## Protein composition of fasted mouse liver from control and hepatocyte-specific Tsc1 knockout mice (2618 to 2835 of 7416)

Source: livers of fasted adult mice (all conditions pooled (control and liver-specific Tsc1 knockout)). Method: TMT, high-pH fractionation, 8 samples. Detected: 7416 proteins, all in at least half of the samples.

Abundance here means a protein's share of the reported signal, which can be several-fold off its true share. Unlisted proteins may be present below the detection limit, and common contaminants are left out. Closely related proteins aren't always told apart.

| rank | gene name | protein id | protein | abundance (ppm) |
| --- | --- | --- | --- | --- |
| 2618 | Wdr33 | Q8K4P0 | pre-mRNA 3' end processing protein WDR33 | 96 |
| 2619 | Akr1b8 | P45377 | Aldose reductase-related protein 2 | 96 |
| 2620 | Ggact | Q923B0 | Gamma-glutamylaminecyclotransferase | 96 |
| 2621 | Sgk2 | Q9QZS5 | Serine/threonine-protein kinase Sgk2 | 96 |
| 2622 | Fip1l1 | Q9D824 | Pre-mRNA 3'-end-processing factor FIP1 | 96 |
| 2623 | Vps26b | Q8C0E2 | Vacuolar protein sorting-associated protein 26B | 96 |
| 2624 | Gjb1 | P28230 | Gap junction beta-1 protein | 96 |
| 2625 | Tcf25 | Q8R3L2 | Ribosome quality control complex subunit TCF25 | 96 |
| 2626 | Rap1gds1 | E9Q912 | Rap1 GTPase-GDP dissociation stimulator 1 | 96 |
| 2627 | Acot7 | Q91V12 | Cytosolic acyl coenzyme A thioester hydrolase | 96 |
| 2628 | F12 | Q80YC5 | Coagulation factor XII | 96 |
| 2629 | Tmx1 | Q8VBT0 | Thioredoxin-related transmembrane protein 1 | 95 |
| 2630 | Gtf2f2 | Q8R0A0 | General transcription factor IIF subunit 2 | 95 |
| 2631 | Adpgk | Q8VDL4 | ADP-dependent glucokinase | 95 |
| 2632 | Ppp3ca | P63328 | Protein phosphatase 3 catalytic subunit alpha | 95 |
| 2633 | Capza1 | P47753 | F-actin-capping protein subunit alpha-1 | 95 |
| 2634 | Pex7 | P97865 | Peroxisomal targeting signal 2 receptor | 95 |
| 2635 | Mrpl28 | Q9D1B9 | Large ribosomal subunit protein bL28m | 95 |
| 2636 | Dhrs7 | Q9CXR1 | Dehydrogenase/reductase SDR family member 7 | 95 |
| 2637 | Hint1 | P70349 | Adenosine 5'-monophosphoramidase HINT1 | 95 |
| 2638 | Ube2i | P63280 | SUMO-conjugating enzyme UBC9 | 95 |
| 2639 | Vbp1 | P61759 | Prefoldin subunit 3 | 95 |
| 2640 | Chp1 | P61022 | Calcineurin B homologous protein 1 | 95 |
| 2641 | Fbxo3 | Q9DC63 | F-box only protein 3 | 95 |
| 2642 | Rtf1 | A2AQ19 | RNA polymerase-associated protein RTF1 homolog | 95 |
| 2643 | Plin4 | O88492 | Perilipin-4 | 95 |
| 2644 | C9 | P06683 | Complement component C9 | 95 |
| 2645 | Scarb2 | O35114 | Lysosome membrane protein 2 | 95 |
| 2646 | Cog7 | Q3UM29 | Conserved oligomeric Golgi complex subunit 7 | 95 |
| 2647 | Elp1 | Q7TT37 | Elongator complex protein 1 | 95 |
| 2648 | Arrb1 | Q8BWG8 | Beta-arrestin-1 | 94 |
| 2649 | Lss | Q8BLN5 | Lanosterol synthase | 94 |
| 2650 | Pik3cb | Q8BTI9 | Phosphatidylinositol 4,5-bisphosphate 3-kinase catalytic subunit beta isoform | 94 |
| 2651 | Bccip | Q9CWI3 | BRCA2 and CDKN1A-interacting protein | 94 |
| 2652 | Pfdn2 | O70591 | Prefoldin subunit 2 | 94 |
| 2653 | Dido1 | Q8C9B9 | Death-inducer obliterator 1 | 94 |
| 2654 | Wasl | Q91YD9 | Actin nucleation-promoting factor WASL | 94 |
| 2655 | Scfd2 | Q8BTY8 | Sec1 family domain-containing protein 2 | 94 |
| 2656 | Ywhaq | P68254 | 14-3-3 protein theta | 94 |
| 2657 | Mapk14 | P47811 | Mitogen-activated protein kinase 14 | 94 |
| 2658 | Golph3 | Q9CRA5 | Golgi phosphoprotein 3 | 94 |
| 2659 | D2hgdh | Q8CIM3 | D-2-hydroxyglutarate dehydrogenase, mitochondrial | 94 |
| 2660 | Ahctf1 | Q8CJF7 | Protein ELYS | 94 |
| 2661 | Mtfr1l | Q9CWE0 | Mitochondrial fission regulator 1-like | 94 |
| 2662 | Rbbp4 | Q60972 | Histone-binding protein RBBP4 | 94 |
| 2663 | Slc7a2 | P18581 | Cationic amino acid transporter 2 | 94 |
| 2664 | Eif1 | P48024 | Eukaryotic translation initiation factor 1 | 93 |
| 2665 | Supv3l1 | Q80YD1 | ATP-dependent RNA helicase SUPV3L1, mitochondrial | 93 |
| 2666 | Fam162a | Q9D6U8 | Protein FAM162A | 93 |
| 2667 | Lancl1 | O89112 | Glutathione S-transferase LANCL1 | 93 |
| 2668 | Appl1 | Q8K3H0 | DCC-interacting protein 13-alpha | 93 |
| 2669 | Itgb2 | P11835 | Integrin beta-2 | 93 |
| 2670 | Ncbp1 | Q3UYV9 | Nuclear cap-binding protein subunit 1 | 93 |
| 2671 | Rragc | Q99K70 | Ras-related GTP-binding protein C | 93 |
| 2672 | Ctps2 | P70303 | CTP synthase 2 | 93 |
| 2673 | Snap47 | Q8R570 | Synaptosomal-associated protein 47 | 93 |
| 2674 | Lsr | Q99KG5 | Lipolysis-stimulated lipoprotein receptor | 93 |
| 2675 | Ggct | Q9D7X8 | Gamma-glutamylcyclotransferase | 93 |
| 2676 | Acat3 | Q80X81 | Acetyl-Coenzyme A acetyltransferase 3 | 93 |
| 2677 | Vps50 | Q8CI71 | Syndetin | 93 |
| 2678 | Cyp3a16 | Q64481 | Cytochrome P450 3A16 | 93 |
| 2679 | Sf3b6 | P59708 | Splicing factor 3B subunit 6 | 93 |
| 2680 | F9 | P16294 | Coagulation factor IX | 93 |
| 2681 | Bpgm | P15327 | Bisphosphoglycerate mutase | 92 |
| 2682 | Wbp2 | P97765 | WW domain-binding protein 2 | 92 |
| 2683 | Ptgs1 | P22437 | Prostaglandin G/H synthase 1 | 92 |
| 2684 | Fads1 | Q920L1 | Acyl-CoA (8-3)-desaturase | 92 |
| 2685 | Mindy1 | Q76LS9 | Ubiquitin carboxyl-terminal hydrolase MINDY-1 | 92 |
| 2686 | Cmah | Q61419 | Cytidine monophosphate-N-acetylneuraminic acid hydroxylase | 92 |
| 2687 | Cd82 | P40237 | CD82 antigen | 92 |
| 2688 | Lsg1 | Q3UM18 | Large subunit GTPase 1 homolog | 92 |
| 2689 | H2-Q10 | P01898 | H-2 class I histocompatibility antigen, Q10 alpha chain | 92 |
| 2690 | Bcap29 | Q61334 | B-cell receptor-associated protein 29 | 92 |
| 2691 | Magoh/Magohb | P61327 | Protein mago nashi homolog | 92 |
| 2692 | Lemd2 | Q6DVA0 | LEM domain-containing protein 2 | 92 |
| 2693 | Serpina1a | P07758 | Alpha-1-antitrypsin 1-1 | 92 |
| 2694 | Sirt5 | Q8K2C6 | NAD-dependent protein deacylase sirtuin-5, mitochondrial | 92 |
| 2695 | Tgoln1/Tgoln2 | Q62313 | Trans-Golgi network integral membrane protein 1 | 92 |
| 2696 | Pnkp | Q9JLV6 | Bifunctional polynucleotide phosphatase/kinase | 92 |
| 2697 | Mri1 | Q9CQT1 | Methylthioribose-1-phosphate isomerase | 92 |
| 2698 | Snrpa | Q62189 | U1 small nuclear ribonucleoprotein A | 92 |
| 2699 | Txlng | Q8BHN1 | Gamma-taxilin | 91 |
| 2700 | Wrnip1 | Q91XU0 | ATPase WRNIP1 | 91 |
| 2701 | Trip4 | Q9QXN3 | Activating signal cointegrator 1 | 91 |
| 2702 | Zc3h11a | Q6NZF1 | Zinc finger CCCH domain-containing protein 11A | 91 |
| 2703 | Mrps34 | Q9JIK9 | Small ribosomal subunit protein mS34 | 91 |
| 2704 | Eepd1 | Q3TGW2 | Endonuclease/exonuclease/phosphatase family domain-containing protein 1 | 91 |
| 2705 | Poldip3 | Q8BG81 | Polymerase delta-interacting protein 3 | 91 |
| 2706 | Slc22a1 | O08966 | Solute carrier family 22 member 1 | 91 |
| 2707 | Gba1 | P17439 | Lysosomal acid glucosylceramidase | 91 |
| 2708 | Pde12 | Q3TIU4 | 2',5'-phosphodiesterase 12 | 91 |
| 2709 | Etfrf1 | Q91V16 | Electron transfer flavoprotein regulatory factor 1 | 91 |
| 2710 | Nudt21 | Q9CQF3 | Cleavage and polyadenylation specificity factor subunit 5 | 91 |
| 2711 | Fetub | Q9QXC1 | Fetuin-B | 91 |
| 2712 | Plekha5 | E9Q6H8 | Pleckstrin homology domain containing, family A member 5 | 91 |
| 2713 | Rwdd1 | Q9CQK7 | RWD domain-containing protein 1 | 90 |
| 2714 | Ppp2r5e | Q61151 | Serine/threonine-protein phosphatase 2A 56 kDa regulatory subunit epsilon isoform | 90 |
| 2715 | Ints3 | Q7TPD0 | Integrator complex subunit 3 | 90 |
| 2716 | Cd163 | Q2VLH6 | Scavenger receptor cysteine-rich type 1 protein M130 | 90 |
| 2717 | Vps39 | Q8R5L3 | Vam6/Vps39-like protein | 90 |
| 2718 | Tars2 | Q3UQ84 | Threonine--tRNA ligase, mitochondrial | 90 |
| 2719 | Pck2 | Q8BH04 | Phosphoenolpyruvate carboxykinase [GTP], mitochondrial | 90 |
| 2720 | Cfl2 | P45591 | Cofilin-2 | 90 |
| 2721 | Psmg1 | Q9JK23 | Proteasome assembly chaperone 1 | 90 |
| 2722 | Cops8 | Q8VBV7 | COP9 signalosome complex subunit 8 | 90 |
| 2723 | Ube2h | P62257 | Ubiquitin-conjugating enzyme E2 H | 90 |
| 2724 | Bgn | P28653 | Biglycan | 90 |
| 2725 | Serpind1 | P49182 | Heparin cofactor 2 | 89 |
| 2726 | Tm9sf1 | Q9DBU0 | Transmembrane 9 superfamily member 1 | 89 |
| 2727 | Dop1b | Q3UHQ6 | Protein DOP1B | 89 |
| 2728 | Pla2g12b | Q99P27 | Group XIIB secretory phospholipase A2-like protein | 89 |
| 2729 | Prune1 | Q8BIW1 | Exopolyphosphatase PRUNE1 | 89 |
| 2730 | Ubfd1 | Q78JW9 | Ubiquitin domain-containing protein UBFD1 | 89 |
| 2731 | Ermp1 | Q3UVK0 | Endoplasmic reticulum metallopeptidase 1 | 89 |
| 2732 | C1galt1c1 | Q9JMG2 | C1GALT1-specific chaperone 1 | 89 |
| 2733 | Nostrin | Q6WKZ7 | Nostrin | 89 |
| 2734 | Cavin2 | Q63918 | Caveolae-associated protein 2 | 89 |
| 2735 | Strn | O55106 | Striatin | 89 |
| 2736 | Stxbp2 | Q64324 | Syntaxin-binding protein 2 | 89 |
| 2737 | Kctd12 | Q6WVG3 | BTB/POZ domain-containing protein KCTD12 | 89 |
| 2738 | Capns1 | O88456 | Calpain small subunit 1 | 89 |
| 2739 | Fxr2 | Q9WVR4 | RNA-binding protein FXR2 | 89 |
| 2740 | Tha1 | Q6XPS7 | L-threonine aldolase | 89 |
| 2741 | Pkp4 | Q68FH0 | Plakophilin-4 | 88 |
| 2742 | Mboat7 | Q8CHK3 | Membrane-bound acylglycerophosphatidylinositol O-acyltransferase MBOAT7 | 88 |
| 2743 | Timm23 | Q9WTQ8 | Mitochondrial import inner membrane translocase subunit Tim23 | 88 |
| 2744 | Map7 | O88735 | Ensconsin | 88 |
| 2745 | Timm17b | Q9Z0V7 | Mitochondrial import inner membrane translocase subunit Tim17-B | 88 |
| 2746 | Surf4 | Q64310 | Surfeit locus protein 4 | 88 |
| 2747 | Gnpat | P98192 | Dihydroxyacetone phosphate acyltransferase | 88 |
| 2748 | Gpat3 | Q8C0N2 | Glycerol-3-phosphate acyltransferase 3 | 88 |
| 2749 | Tns3 | Q5SSZ5 | Tensin-3 | 88 |
| 2750 | Psme3 | P61290 | Proteasome activator complex subunit 3 | 88 |
| 2751 | Slc2a9 | Q3T9X0 | Solute carrier family 2, facilitated glucose transporter member 9 | 88 |
| 2752 | Anxa13 | Q99JG3 | Annexin A13 | 88 |
| 2753 | Qki | Q9QYS9 | KH domain-containing RNA-binding protein QKI | 88 |
| 2754 | Ppp4r2 | Q0VGB7 | Serine/threonine-protein phosphatase 4 regulatory subunit 2 | 88 |
| 2755 | Mark3 | Q03141 | MAP/microtubule affinity-regulating kinase 3 | 88 |
| 2756 | Ngef | Q8CHT1 | Ephexin-1 | 88 |
| 2757 | Tapbpl | Q8VD31 | Tapasin-related protein | 88 |
| 2758 | Ptprk | P35822 | Receptor-type tyrosine-protein phosphatase kappa | 88 |
| 2759 | Glrx | Q9QUH0 | Glutaredoxin-1 | 88 |
| 2760 | Dpy19l1 | A6X919 | Protein C-mannosyl-transferase DPY19L1 | 88 |
| 2761 | Rxra | P28700 | Retinoic acid receptor RXR-alpha | 88 |
| 2762 | Erh | P84089 | Enhancer of rudimentary homolog | 88 |
| 2763 | Creld1 | Q91XD7 | Protein disulfide isomerase Creld1 | 88 |
| 2764 | Ube3c | Q80U95 | Ubiquitin-protein ligase E3C | 88 |
| 2765 | Numb | Q9QZS3 | Protein numb homolog | 88 |
| 2766 | Eif2d | Q61211 | Eukaryotic translation initiation factor 2D | 88 |
| 2767 | Colgalt1 | Q8K297 | Procollagen galactosyltransferase 1 | 87 |
| 2768 | Wdr48 | Q8BH57 | WD repeat-containing protein 48 | 87 |
| 2769 | Erlec1 | Q8VEH8 | Endoplasmic reticulum lectin 1 | 87 |
| 2770 | Nipbl | Q6KCD5 | Nipped-B-like protein | 87 |
| 2771 | Gmds | Q8K0C9 | GDP-mannose 4,6 dehydratase | 87 |
| 2772 | Plrg1 | Q922V4 | Pleiotropic regulator 1 | 87 |
| 2773 | Fnbp1 | Q80TY0 | Formin-binding protein 1 | 87 |
| 2774 | Synrg | Q5SV85 | Synergin gamma | 87 |
| 2775 | Gps1 | Q99LD4 | COP9 signalosome complex subunit 1 | 87 |
| 2776 | Dazap1 | Q9JII5 | DAZ-associated protein 1 | 87 |
| 2777 | Cwc22 | Q8C5N3 | Pre-mRNA-splicing factor CWC22 homolog | 87 |
| 2778 | Mios | Q8VE19 | GATOR2 complex protein MIOS | 87 |
| 2779 | Nek9 | Q8K1R7 | Serine/threonine-protein kinase Nek9 | 87 |
| 2780 | Ndufa4 | Q62425 | Cytochrome c oxidase subunit NDUFA4 | 87 |
| 2781 | Ctif | Q6PEE2 | CBP80/20-dependent translation initiation factor | 87 |
| 2782 | Stx5 | Q8K1E0 | Syntaxin-5 | 87 |
| 2783 | Sra1 | Q80VJ2 | Steroid receptor RNA activator 1 | 87 |
| 2784 | Inf2 | Q0GNC1 | Inverted formin-2 | 87 |
| 2785 | Otud4 | B2RRE7 | OTU domain-containing protein 4 | 87 |
| 2786 | Smchd1 | Q6P5D8 | Structural maintenance of chromosomes flexible hinge domain-containing protein 1 | 87 |
| 2787 | Acot8 | P58137 | Acyl-coenzyme A thioesterase 8 | 86 |
| 2788 | Sec24b | Q80ZX0 | SEC24 homolog B, COPII coat complex component | 86 |
| 2789 | Akr1b7 | P21300 | Aldo-keto reductase family 1 member B7 | 86 |
| 2790 | Snrpb2 | Q9CQI7 | U2 small nuclear ribonucleoprotein B'' | 86 |
| 2791 | Nup50 | Q9JIH2 | Nuclear pore complex protein Nup50 | 86 |
| 2792 | Mup3 | P04939 | Major urinary protein 3 | 86 |
| 2793 | Thoc5 | Q8BKT7 | THO complex subunit 5 homolog | 86 |
| 2794 | Man1a2 | P39098 | Mannosyl-oligosaccharide 1,2-alpha-mannosidase IB | 86 |
| 2795 | Arfgap3 | Q9D8S3 | ADP-ribosylation factor GTPase-activating protein 3 | 86 |
| 2796 | Crnkl1 | P63154 | Crooked neck-like protein 1 | 86 |
| 2797 | P01644 | P01644 | Ig kappa chain V-V region HP R16.7 | 86 |
| 2798 | Epn1 | Q80VP1 | Epsin-1 | 86 |
| 2799 | Ppp1r8 | Q8R3G1 | Nuclear inhibitor of protein phosphatase 1 | 86 |
| 2800 | Scyl1 | Q9EQC5 | N-terminal kinase-like protein | 86 |
| 2801 | Tsnax | Q9QZE7 | Translin-associated protein X | 86 |
| 2802 | Pxmp4 | Q9JJW0 | Peroxisomal membrane protein 4 | 86 |
| 2803 | Ago1 | Q8CJG1 | Protein argonaute-1 | 86 |
| 2804 | Ifi35 | Q9D8C4 | Interferon-induced 35 kDa protein homolog | 86 |
| 2805 | Atp6v1d | P57746 | V-type proton ATPase subunit D | 86 |
| 2806 | Odr4 | Q4PJX1 | Protein odr-4 homolog | 86 |
| 2807 | Cpeb2 | Q812E0 | Cytoplasmic polyadenylation element-binding protein 2 | 86 |
| 2808 | Pdcd10 | Q8VE70 | Programmed cell death protein 10 | 86 |
| 2809 | Actr10 | Q9QZB7 | Actin-related protein 10 | 86 |
| 2810 | Pkn2 | Q8BWW9 | Serine/threonine-protein kinase N2 | 86 |
| 2811 | Ppp1r12c | Q3UMT1 | Protein phosphatase 1 regulatory subunit 12C | 86 |
| 2812 | Nadsyn1 | Q711T7 | Glutamine-dependent NAD(+) synthetase | 86 |
| 2813 | Lmf2 | Q8C3X8 | Lipase maturation factor 2 | 86 |
| 2814 | Pon2 | Q62086 | Serum paraoxonase/arylesterase 2 | 86 |
| 2815 | Akr1c20 | Q8VC77 | Akr1c20 protein | 86 |
| 2816 | Nipsnap2 | O55126 | Protein NipSnap homolog 2 | 85 |
| 2817 | Cfhr4 | E9PUM5 | Complement factor H-related 4 | 85 |
| 2818 | Dnajc19 | Q9CQV7 | Mitochondrial import inner membrane translocase subunit TIM14 | 85 |
| 2819 | Rrm1 | P07742 | Ribonucleoside-diphosphate reductase large subunit | 85 |
| 2820 | Wasf2 | Q8BH43 | Actin-binding protein WASF2 | 85 |
| 2821 | Dnajb12 | Q9QYI4 | DnaJ homolog subfamily B member 12 | 85 |
| 2822 | Larp7 | Q05CL8 | La-related protein 7 | 85 |
| 2823 | Ahnak2 | F7DBB3 |  | 85 |
| 2824 | Ppil1 | Q9D0W5 | Peptidyl-prolyl cis-trans isomerase-like 1 | 85 |
| 2825 | Hacd2 | Q9D3B1 | Very-long-chain (3R)-3-hydroxyacyl-CoA dehydratase 2 | 85 |
| 2826 | Pcmtd1 | P59913 | Protein-L-isoaspartate O-methyltransferase domain-containing protein 1 | 85 |
| 2827 | Elp2 | Q91WG4 | Elongator complex protein 2 | 85 |
| 2828 | Dhrs3 | O88876 | Short-chain dehydrogenase/reductase 3 | 85 |
| 2829 | Ythdf3 | Q8BYK6 | YTH domain-containing family protein 3 | 85 |
| 2830 | Nfia | Q02780 | Nuclear factor 1 A-type | 85 |
| 2831 | Atp6v0c | P63082 | V-type proton ATPase 16 kDa proteolipid subunit c | 85 |
| 2832 | Vps53 | Q8CCB4 | Vacuolar protein sorting-associated protein 53 homolog | 85 |
| 2833 | Pip4k2b | Q80XI4 | Phosphatidylinositol 5-phosphate 4-kinase type-2 beta | 85 |
| 2834 | Arhgap12 | Q8C0D4 | Rho GTPase-activating protein 12 | 85 |
| 2835 | Trim14 | Q8BVW3 | Tripartite motif-containing protein 14 | 85 |